**Mus musculus Rab proteins geranylgeranyltransferase component A 2 (Chml)**

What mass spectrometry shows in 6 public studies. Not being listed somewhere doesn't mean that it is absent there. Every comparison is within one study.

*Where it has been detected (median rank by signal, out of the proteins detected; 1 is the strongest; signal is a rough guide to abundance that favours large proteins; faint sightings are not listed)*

- kidney glomerulus: #2000 of 8800 (1 study)
- striatum: #4200 of 7800 (1 study)
- mini-oocytes: #4100 of 6000 (1 study)

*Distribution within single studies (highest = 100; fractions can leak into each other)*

- fractions of neural stem cells: nucleus 100, cytosol 29, whole 27

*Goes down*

- CYLD-deficient vs wild-type, day 3 of reprogramming, in mouse embryonic fibroblasts and early iPSC colonies during reprogramming with Yamanaka factors: 2.5-fold (n=3)
- CYLD-deficient vs wild-type, day 4 of reprogramming, in mouse embryonic fibroblasts and early iPSC colonies during reprogramming with Yamanaka factors: 3-fold (n=3)
- 6-AN/Cys@ZIF-8 (24 h) vs untreated, in mouse Hepa1-6 hepatoma cells: 1.9-fold (n=4)

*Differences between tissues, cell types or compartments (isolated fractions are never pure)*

- nucleus vs whole cell input, in mouse neural stem cells: 3.7-fold higher (n=4)
- nucleus vs cytosol, in mouse neural stem cells: 3.4-fold higher (n=4)